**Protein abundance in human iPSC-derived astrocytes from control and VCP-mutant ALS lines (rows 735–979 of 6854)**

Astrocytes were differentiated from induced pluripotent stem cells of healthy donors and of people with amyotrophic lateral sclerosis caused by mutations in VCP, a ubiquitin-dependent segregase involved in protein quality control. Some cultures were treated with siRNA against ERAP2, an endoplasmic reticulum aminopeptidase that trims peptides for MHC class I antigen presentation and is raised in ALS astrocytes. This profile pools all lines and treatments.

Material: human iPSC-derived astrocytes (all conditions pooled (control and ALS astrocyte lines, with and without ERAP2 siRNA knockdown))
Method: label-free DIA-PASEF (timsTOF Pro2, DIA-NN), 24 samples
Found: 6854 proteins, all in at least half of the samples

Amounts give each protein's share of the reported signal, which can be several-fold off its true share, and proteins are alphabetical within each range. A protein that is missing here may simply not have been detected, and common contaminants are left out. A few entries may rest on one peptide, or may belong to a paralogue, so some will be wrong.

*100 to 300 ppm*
4-aminobutyrate aminotransferase, mitochondrial (ABAT); 3-ketoacyl-CoA thiolase, mitochondrial (ACAA2); Very long-chain specific acyl-CoA dehydrogenase, mitochondrial (ACADVL); Acyl-coenzyme A thioesterase 9, mitochondrial (ACOT9); Actin, alpha skeletal muscle (ACTA1); Protein AHNAK2 (AHNAK2); Adenylate kinase 2, mitochondrial (AK2); CD166 antigen (ALCAM); Methylmalonate-semialdehyde/malonate-semialdehyde dehydrogenase [acylating], mitochondrial (ALDH6A1); Fructose-bisphosphate aldolase C (ALDOC); THO complex subunit 4 (ALYREF); Acidic leucine-rich nuclear phosphoprotein 32 family member A (ANP32A); AP-2 complex subunit alpha-1 (AP2A1); AP-2 complex subunit mu (AP2M1); Acylamino-acid-releasing enzyme (APEH); DNA repair nuclease/redox regulator APEX1 (APEX1); Apoptosis inhibitor 5 (API5); ADP-ribosylation factor-like protein 8B (ARL8B); Actin-related protein 2/3 complex subunit 1B (ARPC1B); Actin-related protein 2/3 complex subunit 5-like protein (ARPC5L); Bifunctional purine biosynthesis protein ATIC (ATIC); ATP synthase F(1) complex subunit delta, mitochondrial (ATP5F1D); V-type proton ATPase subunit d 1 (ATP6V0D1); V-type proton ATPase catalytic subunit A (ATP6V1A); V-type proton ATPase subunit B, brain isoform (ATP6V1B2); V-type proton ATPase subunit E 1 (ATP6V1E1); BRISC and BRCA1-A complex member 2 (BABAM2); Bleomycin hydrolase (BLMH); Calpain small subunit 1 (CAPNS1); Cysteine--tRNA ligase, cytoplasmic (CARS1).
Carbonyl reductase [NADPH] 3 (CBR3); Cell cycle and apoptosis regulator protein 2 (CCAR2); CCN family member 1 (CCN1); Cdc42 effector protein 1 (CDC42EP1); Protein CDV3 homolog (CDV3); CUGBP Elav-like family member 1 (CELF1); Cold-inducible RNA-binding protein (CIRBP); Methylosome subunit pICln (CLNS1A); Clathrin light chain A (CLTA); Clustered mitochondria protein homolog (CLUH); Procollagen galactosyltransferase 1 (COLGALT1); Coatomer subunit beta (COPB1); Coatomer subunit epsilon (COPE); Coronin-1B (CORO1B); Coactosin-like protein (COTL1); Cytochrome c oxidase subunit 5B, mitochondrial (COX5B); Adapter molecule crk (CRK); Quinone oxidoreductase (CRYZ); Exportin-2 (CSE1L); Lanosterol 14-alpha demethylase (CYP51A1); Dolichyl-diphosphooligosaccharide--protein glycosyltransferase subunit DAD1 (DAD1); Aspartate--tRNA ligase, cytoplasmic (DARS1); Drebrin-like protein (DBNL); Lipoamide acyltransferase component of branched-chain alpha-keto acid dehydrogenase complex, mitochondrial (DBT); Serine/threonine-protein kinase DCLK1 (DCLK1); ATP-dependent RNA helicase DDX3X (DDX3X); ATP-dependent RNA helicase DHX15 (DHX15); Dihydrolipoyl dehydrogenase, mitochondrial (DLD); Dynamin-1-like protein (DNM1L); Dystonin (DST).
Delta(3,5)-Delta(2,4)-dienoyl-CoA isomerase, mitochondrial (ECH1); Enoyl-CoA hydratase, mitochondrial (ECHS1); Enoyl-CoA delta isomerase 1, mitochondrial (ECI1); EF-hand calcium-binding domain-containing protein 5 (EFCAB5); Eukaryotic translation initiation factor 2 subunit 1 (EIF2S1); Eukaryotic initiation factor 4A-III (EIF4A3); Eukaryotic translation initiation factor 5 (EIF5); Emerin (EMD); Endonuclease domain-containing 1 protein (ENDOD1); DNA excision repair protein ERCC-6-like 2 (ERCC6L2); Endoplasmic reticulum resident protein 44 (ERP44); Fatty acyl-CoA reductase 1 (FAR1); Phenylalanine--tRNA ligase beta subunit (FARSB); Protocadherin Fat 3 (FAT3); Farnesyl pyrophosphate synthase (FDPS); Fumarate hydratase, mitochondrial (FH); Four and a half LIM domains protein 1 (FHL1); Peptidyl-prolyl cis-trans isomerase FKBP4 (FKBP4); Flotillin-2 (FLOT2); Far upstream element-binding protein 3 (FUBP3); Polypeptide N-acetylgalactosaminyltransferase 2 (GALNT2); Trifunctional purine biosynthetic protein adenosine-3 (GART); Lysosomal acid glucosylceramidase (GBA1); Stalled ribosome sensor GCN1 (GCN1); Gamma-glutamyl hydrolase (GGH); Golgi apparatus protein 1 (GLG1); Glyoxalase domain-containing protein 4 (GLOD4); GNAS; Glyoxylate reductase/hydroxypyruvate reductase (GRHPR); Glutathione reductase, mitochondrial (GSR).
Glutathione S-transferase Mu 2 (GSTM2); Histone H2A type 2-B (H2AC21); Vigilin (HDLBP); Beta-hexosaminidase subunit beta (HEXB); Hepatocyte growth factor-regulated tyrosine kinase substrate (HGS); Heterogeneous nuclear ribonucleoprotein F (HNRNPF); Heterogeneous nuclear ribonucleoprotein U-like protein 1 (HNRNPUL1); Heat shock protein 105 kDa (HSPH1); Putative hydroxypyruvate isomerase (HYI); Isoleucine--tRNA ligase, cytoplasmic (IARS1); Insulin-like growth factor 2 mRNA-binding protein 1 (IGF2BP1); Insulin-like growth factor 2 mRNA-binding protein 3 (IGF2BP3); Insulin-like growth factor-binding protein 5 (IGFBP5); Inositol monophosphatase 1 (IMPA1); Importin-7 (IPO7); IQ domain-containing protein E (IQCE); Immunity-related GTPase family Q protein (IRGQ); Lysine--tRNA ligase (KARS1); KH domain-containing, RNA-binding, signal transduction-associated protein 1 (KHDRBS1); Kelch-like protein 40 (KLHL40); Kynurenine--oxoglutarate transaminase 3 (KYAT3); Trans-3-hydroxy-L-proline dehydratase (L3HYPDH); Laminin subunit beta-1 (LAMB1); Lysosome-associated membrane glycoprotein 1 (LAMP1); Lysosome-associated membrane glycoprotein 2 (LAMP2); Ragulator complex protein LAMTOR1 (LAMTOR1); Leucine--tRNA ligase, cytoplasmic (LARS1); Vesicular integral-membrane protein VIP36 (LMAN2); Prolow-density lipoprotein receptor-related protein 1 (LRP1); Leucine-rich PPR motif-containing protein, mitochondrial (LRPPRC).
Leucine-rich repeat-containing protein 47 (LRRC47); Putative RNA-binding protein Luc7-like 2 (LUC7L2); Core histone macro-H2A.2 (MACROH2A2); Methionine--tRNA ligase, cytoplasmic (MARS1); Cell surface glycoprotein MUC18 (MCAM); 3-mercaptopyruvate sulfurtransferase (MPST); Cytochrome c oxidase subunit 2 (MT-CO2); Major vault protein (MVP); Myeloid-associated differentiation marker (MYADM); Myosin light chain 4 (MYL4); Myoferlin (MYOF); N-acetyl-D-glucosamine kinase (NAGK); Nicotinamide phosphoribosyltransferase (NAMPT); N-acetylneuraminate-9-phosphate synthase (NANS); NAD(P)H-hydrate epimerase (NAXE); Neural cell adhesion molecule 1 (NCAM1); Nicastrin (NCSTN); NADH dehydrogenase [ubiquinone] 1 alpha subcomplex subunit 9, mitochondrial (NDUFA9); Ubiquitin-like protein NEDD8 (NEDD8); NAD(P) transhydrogenase, mitochondrial (NNT); Vesicle-fusing ATPase (NSF); Nucleobindin-1 (NUCB1); Protein O-GlcNAcase (OGA); Polyadenylate-binding protein 1-like (PABPC1L); Platelet-activating factor acetylhydrolase IB subunit beta (PAFAH1B1); Serine/threonine-protein kinase PAK 2 (PAK2); Protein-L-isoaspartate(D-aspartate) O-methyltransferase (PCMT1); Programmed cell death protein 5 (PDCD5); Myomegalin (PDE4DIP); Pyruvate dehydrogenase E1 component subunit beta, mitochondrial (PDHB).
PDZ and LIM domain protein 2 (PDLIM2); Xaa-Pro dipeptidase (PEPD); Peroxisomal ATPase PEX6 (PEX6); Prefoldin subunit 2 (PFDN2); Phosphatidylinositol 4-kinase alpha (PI4KA); Pirin (PIR); Procollagen-lysine,2-oxoglutarate 5-dioxygenase 1 (PLOD1); DNA polymerase delta catalytic subunit (POLD1); Protein phosphatase methylesterase 1 (PPME1); Serine/threonine-protein phosphatase PP1-beta catalytic subunit (PPP1CB); Peroxiredoxin-4 (PRDX4); Protein arginine N-methyltransferase 1 (PRMT1); PC4 and SFRS1-interacting protein (PSIP1); Proteasome subunit alpha type-6 (PSMA6); Proteasome subunit alpha type-7 (PSMA7); Proteasome subunit beta type-1 (PSMB1); 26S proteasome regulatory subunit 6B (PSMC4); 26S proteasome regulatory subunit 8 (PSMC5); 26S proteasome non-ATPase regulatory subunit 1 (PSMD1); 26S proteasome non-ATPase regulatory subunit 10 (PSMD10); 26S proteasome non-ATPase regulatory subunit 12 (PSMD12); 26S proteasome non-ATPase regulatory subunit 13 (PSMD13); 26S proteasome non-ATPase regulatory subunit 14 (PSMD14); 26S proteasome non-ATPase regulatory subunit 8 (PSMD8); Dihydropteridine reductase (QDPR); Ras-related protein Rab-14 (RAB14); Ras-related protein Rab-35 (RAB35); UV excision repair protein RAD23 homolog B (RAD23B); RNA-binding Raly-like protein (RALYL); Ran-specific GTPase-activating protein (RANBP1).
RNA-binding protein 15 (RBM15); Regulator of chromosome condensation (RCC1); Retinol dehydrogenase 11 (RDH11); Regulator of microtubule dynamics protein 3 (RMDN3); RNA-binding protein with serine-rich domain 1 (RNPS1); Large ribosomal subunit protein uL13 (RPL13A); Large ribosomal subunit protein eL32 (RPL32); Large ribosomal subunit protein eL38 (RPL38); Large ribosomal subunit protein P2 (RPLP2); Dolichyl-diphosphooligosaccharide--protein glycosyltransferase subunit 2 (RPN2); Small ribosomal subunit protein uS19 (RPS15); Small ribosomal subunit protein uS7 (RPS5); Ras suppressor protein 1 (RSU1); RNA transcription, translation and transport factor protein (RTRAF); Saccharopine dehydrogenase-like oxidoreductase (SCCPDH); SCRIB; Secernin-1 (SCRN1); Signal peptidase complex catalytic subunit SEC11A (SEC11A); Protein SEC13 homolog (SEC13); Protein transport protein Sec24C (SEC24C); Splicing factor 1 (SF1); Splicing factor 3B subunit 3 (SF3B3); SRA stem-loop-interacting RNA-binding protein, mitochondrial (SLIRP); Structural maintenance of chromosomes protein 1A (SMC1A); U1 small nuclear ribonucleoprotein 70 kDa (SNRNP70); Sorting nexin-1 (SNX1); Sorting nexin-6 (SNX6); Superoxide dismutase [Mn], mitochondrial (SOD2); Spectrin beta chain, non-erythrocytic 2 (SPTBN2); Serine/arginine repetitive matrix protein 2 (SRRM2).
Serine/arginine-rich splicing factor 9 (SRSF9); Serine-threonine kinase receptor-associated protein (STRAP); Inactive C-alpha-formylglycine-generating enzyme 2 (SUMF2); Transgelin-3 (TAGLN3); Tapasin (TAPBP); TAR DNA-binding protein 43 (TARDBP); Threonine--tRNA ligase 1, cytoplasmic (TARS1); Protein TFG (TFG); Transmembrane protein 263 (TMEM263); Tropomodulin-3 (TMOD3); TMPO; Thioredoxin-related transmembrane protein 1 (TMX1); Transportin-1 (TNPO1); Toll-interacting protein (TOLLIP); TOM1-like protein 2 (TOM1L2); Tumor protein D54 (TPD52L2); Tropomyosin beta chain (TPM2); Tropomyosin alpha-3 chain (TPM3); Tubulin polymerization-promoting protein family member 3 (TPPP3); Transformer-2 protein homolog beta (TRA2B); Tumor susceptibility gene 101 protein (TSG101); Tubulin alpha-3E chain (TUBA3E); Thioredoxin domain-containing protein 12 (TXNDC12); Ubiquitin recognition factor in ER-associated degradation protein 1 (UFD1); UDP-glucose:glycoprotein glucosyltransferase 1 (UGGT1); Cytochrome b-c1 complex subunit 7 (UQCRB); General vesicular transport factor p115 (USO1); Valine--tRNA ligase (VARS1); Non-selective voltage-gated ion channel VDAC3 (VDAC3); Vacuolar protein sorting-associated protein 26A (VPS26A).
Xaa-Pro aminopeptidase 1 (XPNPEP1); Exportin-1 (XPO1); Y-box-binding protein 1 (YBX1); 14-3-3 protein beta/alpha (YWHAB); 14-3-3 protein eta (YWHAH).